== PF3D7_1347300 (Uncharacterized protein), Plasmodium falciparum ==

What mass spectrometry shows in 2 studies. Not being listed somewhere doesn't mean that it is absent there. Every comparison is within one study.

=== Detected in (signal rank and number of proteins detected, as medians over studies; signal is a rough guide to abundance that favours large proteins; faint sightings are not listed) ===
cultured cells (Plasmodium falciparum with Homo sapiens)  no. 1500 of 2500 (1 study)

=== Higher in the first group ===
Plasmodium falciparum gametocytes in cultured human red blood cells | GD1 knockout vs wild type, day 3 | 1.5-fold (n=5)
Plasmodium falciparum gametocytes in cultured human red blood cells | GD1 knockout vs wild type, day 5 | 1.5-fold (n=5)